Calb1 (Calbindin), Mus musculus

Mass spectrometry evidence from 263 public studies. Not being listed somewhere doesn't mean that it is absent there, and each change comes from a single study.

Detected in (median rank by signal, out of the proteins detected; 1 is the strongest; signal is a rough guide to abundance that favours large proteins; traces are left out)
  cerebellum [rank 62 of 3500 (12 studies, middle half 32 to 88)]
  dentate gyrus granule cell layer [rank 70 of 3700 (1 study)]
  brain interstitial fluid [rank 40 of 510 (1 study)]
  midbrain [rank 150 of 5100 (1 study)]
  kidney [rank 180 of 4800 (28 studies, middle half 110 to 250)]
  glomeruli [rank 410 of 9700 (1 study)]
  striatum [rank 310 of 4700 (11 studies, middle half 290 to 390)]
  kidney cortex [rank 200 of 1800 (1 study)]
  glomerulus [rank 320 of 4200 (5 studies, 84 to 1400)]
  prefrontal cortex [rank 380 of 5600 (4 studies, 320 to 690)]
  MIN6 cells [rank 500 of 8300 (1 study)]
  brain [rank 380 of 4400 (42 studies, middle half 240 to 550)]
  circle of Willis [rank 360 of 4000 (1 study)]
  neural retina [rank 510 of 6200 (2 studies, 460 to 560)]
  urine [rank 240 of 1200 (2 studies, 210 to 270)]
  thalamus [rank 540 of 5200 (2 studies, 520 to 550)]
  hypothalamus [rank 480 of 3600 (8 studies, middle half 330 to 590)]
  suprachiasmatic nucleus [rank 310 of 1500 (1 study)]
  Purkinje cells [rank 420 of 2600 (1 study)]
  kidney tubules [rank 650 of 6100 (2 studies, 290 to 1000)]
  cerebral cortex [rank 570 of 4500 (15 studies, middle half 390 to 720)]
  cortex [rank 440 of 2500 (5 studies, 400 to 540)]
  nucleus accumbens [rank 390 of 1900 (3 studies, 87 to 430)]
  hippocampal CA pyramidal cell layer [rank 560 of 3800 (1 study)]
  ventral mesencephalon [rank 360 of 1500 (1 study)]
  caudate putamen [rank 370 of 1500 (1 study)]
  forebrain excitatory neurons [rank 670 of 4700 (1 study)]
  corpus callosum [rank 710 of 5100 (2 studies, 650 to 770)]
  retina [rank 680 of 4400 (13 studies, middle half 480 to 1000)]
  cerebrospinal fluid [rank 440 of 1800 (5 studies, 200 to 730)]
  hippocampus [rank 680 of 4100 (46 studies, middle half 400 to 900)]
  frontal cortex [rank 760 of 4200 (3 studies, 180 to 2600)]
  abscess interface (Mus musculus with Staphylococcus aureus) [rank 540 of 2200 (1 study)]
  ventral tegmental area [rank 680 of 3200 (1 study)]
  medial forebrain bundle [rank 460 of 1500 (1 study)]
  large intestine [rank 1000 of 7300 (1 study)]
  medial prefrontal cortex [rank 620 of 2400 (1 study)]
  motor cortex [rank 590 of 2100 (1 study)]
  cultured hippocampal neurons [rank 920 of 4400 (1 study)]
  kidney abscess (Mus musculus with Staphylococcus aureus) [rank 650 of 2100 (1 study)]
  cortical neurons [rank 1100 of 6000 (5 studies, 510 to 2200)]
  forebrain [rank 1000 of 4700 (2 studies, 420 to 1600)]
  pancreatic islets [rank 1200 of 5900 (5 studies, 740 to 2600)]
  kidney glomerulus [rank 1500 of 8800 (1 study)]
  hippocampal slice culture [rank 730 of 1800 (1 study)]
  cortico-hippocampal neurons [rank 1100 of 3800 (1 study)]
  spinal cord [rank 1100 of 3500 (3 studies, 770 to 1500)]
  kidney (Mus musculus with Mouse kidney parvovirus) [rank 840 of 2100 (1 study)]
  dentate gyrus [rank 1300 of 4700 (1 study)]
  morula [rank 1200 of 4300 (2 studies, 600 to 1900)]
  full-grown oocytes [rank 1100 of 3200 (2 studies, 930 to 1200)]
  oocytes and preimplantation embryos [rank 1000 of 2600 (1 study)]
  ovary [rank 1800 of 6900 (2 studies, 1300 to 2300)]
  4-cell embryo [rank 1300 of 3600 (2 studies)]
  oocytes [rank 1000 of 2000 (5 studies, 780 to 1300)]
  mixed forebrain culture [rank 1300 of 3300 (1 study)]
  olfactory bulb [rank 1600 of 4800 (2 studies, 1200 to 1900)]
  sciatic nerve [rank 1700 of 5500 (2 studies, 1400 to 2100)]
  MII oocytes [rank 1500 of 3800 (4 studies, 280 to 2600)]
  renal proximal tubule cells [rank 1100 of 2000 (1 study)]
  peripheral nerve [rank 1400 of 2900 (1 study)]
  blood plasma [rank 1200 of 2400 (1 study)]
  astrocytes [rank 2200 of 6800 (2 studies, 490 to 3900)]
  primary neurons [rank 2600 of 9200 (1 study)]
  metaphase II oocytes [rank 1100 of 1600 (1 study)]
  late 2-cell embryo [rank 2000 of 5200 (2 studies, 1400 to 2600)]
  1-cell embryo [rank 1400 of 2500 (1 study)]
  mini-oocytes [rank 2200 of 6000 (1 study)]
  late 1-cell embryo [rank 2100 of 5200 (2 studies, 1400 to 2700)]
  brain endothelial cells [rank 2300 of 6400 (2 studies, 1700 to 2900)]
  dorsal root ganglion [rank 2500 of 6600 (2 studies, 2400 to 2600)]
  embryo head [rank 2900 of 7400 (1 study)]
  microglia [rank 2700 of 6000 (3 studies, 2300 to 4500)]
  heart [rank 3000 of 4800 (1 study)]
  hippocampal neurons [rank 3800 of 8000 (1 study)]
  neuroblastoma tumor [rank 4000 of 8200 (2 studies, 2800 to 5200)]

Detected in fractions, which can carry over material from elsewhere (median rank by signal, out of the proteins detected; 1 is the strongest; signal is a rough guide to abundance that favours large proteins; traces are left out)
  cerebral cortex, cytosol [rank 98 of 8200 (1 study)]
  hippocampus, cytosol [rank 120 of 7800 (1 study)]
  kidney, nuclear extract [rank 150 of 7200 (1 study)]
  dental epithelium, nucleus [rank 98 of 2000 (1 study)]
  cerebellum, synaptic membranes [rank 130 of 3000 (1 study)]
  brain, synaptic vesicles [rank 160 of 3100 (1 study)]
  dental epithelium, cytoplasm [rank 81 of 790 (1 study)]
  brain and spinal cord, myelin [rank 190 of 4400 (1 study)]
  cortical neuron neurites, neurites [rank 280 of 4500 (1 study)]
  hippocampus, soluble fraction [rank 180 of 1500 (1 study)]
  striatum, synaptosomes [rank 510 of 7800 (1 study)]
  cortical neuron soma, soma [rank 450 of 5800 (1 study)]
  brain, extracellular vesicles [rank 260 of 1600 (2 studies, 93 to 420)]
  brain, synaptoneurosomes [rank 450 of 4300 (1 study)]
  brain, membranes [rank 360 of 2300 (2 studies, 310 to 420)]
  hippocampus, synaptosomes [rank 580 of 4900 (4 studies, 430 to 1100)]
  cerebral cortex, synaptosomes [rank 670 of 6400 (2 studies, 330 to 1000)]
  cerebral cortex, synaptoneurosomes [rank 1000 of 8600 (1 study)]
  striatum, synaptic membranes [rank 550 of 2400 (1 study)]
  brain, mitochondria [rank 570 of 2500 (2 studies, 490 to 640)]
  synaptosomes [rank 850 of 3000 (1 study)]
  inferior colliculus, synaptosome-enriched P2 fraction [rank 1400 of 4700 (1 study)]

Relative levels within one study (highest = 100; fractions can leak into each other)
  cerebellum 100, skeletal muscle 30, telencephalon 25, spleen 22, down to heart 20
  kidney 100, brain 83, liver 25
  kidney 100
  4-cell embryo 100, late 2-cell embryo 92, late 1-cell embryo 91, 8-cell embryo 85, down to blastocyst 37
  cerebellum 100, cerebral cortex 14, hippocampus 12
  kidney 100, brain 73, liver 26
  kidney 100, brain 21, large intestine 8
  dorsal spinal cord 100, sciatic nerve 38, dorsal root ganglion 29
  cerebellum 100, striatum 19, frontal cortex 18, hippocampus 15, down to olfactory bulb 8

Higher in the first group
  brain of C57BL/6J mice | 4 weeks vs 1 week of age | 3.6× (n=9)
  kidney of C57BL/6J mice | 4 weeks vs 1 week of age | 3.2× (n=10)
  oocytes isolated from mouse ovaries | postnatal day 15 vs day 10 | 3.7× (n=6)

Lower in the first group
  blastocysts from C57BL/6J female x PWK/PhJ male mice, cultured in vitro from 8-cell embryos vs full-grown oocytes of C57BL/6J female mice | blastocyst vs full-grown oocyte | 7.5× (n=2)
  kidney of adult mice | unilateral ureteral obstruction vs sham operation | 10× (n=5)
  oocyte-like cells (mini-oocytes) induced in culture from mouse embryonic stem cells vs fully grown oocytes collected from ovaries of mice | 4F mini-oocytes (day 21) vs in vivo fully grown oocytes | 3.9× (n=3)
  oocyte-like cells (mini-oocytes) induced in culture from mouse embryonic stem cells vs fully grown oocytes collected from ovaries of mice | 8F mini-oocytes (day 21) vs in vivo fully grown oocytes | 2.5× (n=3)
  retina of Oat mutant mouse line | Oat knockout vs heterozygous | 1.5× (n=4)
  sciatic nerve tissue of adult mice | low-pain neuromas vs uninjured intact nerves | 1.4× (n=6)
  sciatic nerve tissue of adult mice | high-pain neuromas vs uninjured intact nerves | 1.4× (n=6)

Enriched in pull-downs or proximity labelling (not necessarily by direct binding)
  streptavidin pull-downs from medial forebrain bundle of adult mice with APEX2 expressed in dopaminergic neurons | APEX2 labeling vs APEX2-negative control | quantified only in MFB APEX2 (n=4)
  streptavidin pull-downs from ventral midbrain of adult mice with APEX2 expressed in dopaminergic neurons | APEX2 labeling vs APEX2-negative control | quantified only in VM APEX2 (n=4)

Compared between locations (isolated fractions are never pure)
  Mus musculus | abscess interface vs cortex, 10 days post infection | quantified only in Cortex 10 dpi (n=2)
  Mus musculus brain | pericentric heterochromatin vs whole nuclei, brain | quantified only in brain nuclei (n=3)
  Mus musculus | isolated brain endothelial cells vs full brain tissue | 20× lower (n=4)
  Mus musculus synaptic membranes | cerebellum vs hippocampus, males | 8.1× higher (n=4)
  Mus musculus | cerebellum vs frontal cortex | 5.2× higher (n=8)
  Mus musculus | dentate gyrus granule cells vs CA pyramidal cells | 6.1× higher (n=2)
  Mus musculus | dorsal spinal cord vs dorsal root ganglia | 3.5× higher (n=6)
  Mus musculus | kidney vs brain | 1.4× higher (n=2)
  Mus musculus nuclear extract | kidney vs liver, ZT4 | quantified only in Kidney ZT4 (n=3)
  Mus musculus nuclear extract | kidney vs liver, ZT10 | quantified only in Kidney ZT10 (n=3)
  Mus musculus | abscess vs cortex, 4 days post infection | 5.1× lower (n=3)
  Mus musculus | abscess vs cortex, 10 days post infection | quantified only in Cortex 10 dpi (n=2)
  Mus musculus | liver vs brain | 3.3× lower (n=2)
  Mus musculus | liver vs brain | 2.8× lower (n=2)
  Mus musculus | lung vs kidney | quantified only in kidney (n=3)
  Mus musculus | outer nuclear layer vs photoreceptor segments, in control mice | 6.7× higher (n=6)
  Mus musculus | telencephalon vs cerebellum | 4× lower (n=4)